Mus musculus Insyn2a (Inhibitory synaptic factor 2A)

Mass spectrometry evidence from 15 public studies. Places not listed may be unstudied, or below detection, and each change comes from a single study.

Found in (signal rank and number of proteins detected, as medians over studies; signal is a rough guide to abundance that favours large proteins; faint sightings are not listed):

- retina [rank 2600 of 4800 (3 studies, 1600 to 5000)]
- cortical neurons [rank 4500 of 8600 (1 study)]
- primary neurons [rank 4800 of 9200 (1 study)]
- brain [rank 4800 of 8300 (3 studies, 4100 to 6500)]
- hypothalamus [rank 4600 of 7100 (3 studies, 3900 to 4900)]
- striatum [rank 5600 of 8800 (1 study)]
- cerebral cortex [rank 5900 of 8600 (1 study)]

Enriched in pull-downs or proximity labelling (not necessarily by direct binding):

- anti-gephyrin antibody 3B11 pull-down vs control IgG pull-down — pull-downs with anti-gephyrin or control binders from cortex and hippocampus lysates of adult C57BL/6J mice vs pull-downs with control IgG from cortex and hippocampus lysates of adult C57BL/6J mice — quantified only in 3B11 antibody (n=3, technical repeats)
- anti-gephyrin DARPin-hFc 27F3 pull-down vs control DARPin E3_5-hFc pull-down — pull-downs with anti-gephyrin or control binders from cortex and hippocampus lysates of adult C57BL/6J mice — quantified only in DARPin 27F3 (n=3, technical repeats)
- anti-gephyrin DARPin-hFc 27G2 pull-down vs control DARPin E3_5-hFc pull-down — pull-downs with anti-gephyrin or control binders from cortex and hippocampus lysates of adult C57BL/6J mice — quantified only in DARPin 27G2 (n=3, technical repeats)
- APEX2-CDK3 proximity labeling vs control AAV — biotin-phenol proximity-labeled streptavidin pull-downs from AAV-infected primary mouse cortical neurons — 3.7x (n=3)